Staphylococcus aureus smc Chromosome partition protein Smc

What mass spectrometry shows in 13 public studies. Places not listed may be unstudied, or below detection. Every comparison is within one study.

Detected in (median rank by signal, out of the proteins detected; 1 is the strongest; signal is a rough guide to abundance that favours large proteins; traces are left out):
cultured cells; no. 600 of 1500 (13 studies, middle half 520 to 680)

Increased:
Staphylococcus aureus JE2 (MRSA) cultures grown on agar | growth in milk vs growth on bovine serum | 1.5× (n=5)

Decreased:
cells of Staphylococcus aureus USA300 LAC grown in TSB | 16 h vs 3 h of growth | 1.7× (n=4)
secreted proteins from Staphylococcus aureus USA300 LAC cultures grown in TSB | 6 h vs 3 h of growth | quantified only in 3 h (n=4)

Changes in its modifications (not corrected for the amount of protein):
Y478 phosphorylation (Q2FZ49): Staphylococcus aureus cultures exposed to acidic DMEM | stp deletion vs wild type | quantified only in wild type (n=4)